# PC O-38:8

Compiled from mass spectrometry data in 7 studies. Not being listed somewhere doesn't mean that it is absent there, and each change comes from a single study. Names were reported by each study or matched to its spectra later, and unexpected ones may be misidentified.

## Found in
- heart (Mus musculus) [2 studies]
- skeletal muscle (Danio rerio) [1 study]
- blood plasma (Homo sapiens) [1 study]
- RCC4 cells (Homo sapiens) [1 study]
- C2C12 cells (Mus musculus) [1 study]
- adrenal gland (Mus musculus) [1 study]
- ear skin (Mus musculus) [1 study]
- liver (Mus musculus) [1 study]
- liver tumor (Mus musculus) [1 study]

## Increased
- ear skin of 8-10 week old male C57BL/6J mice | Fads2 knockout vs wild type | 1.6× (n=3)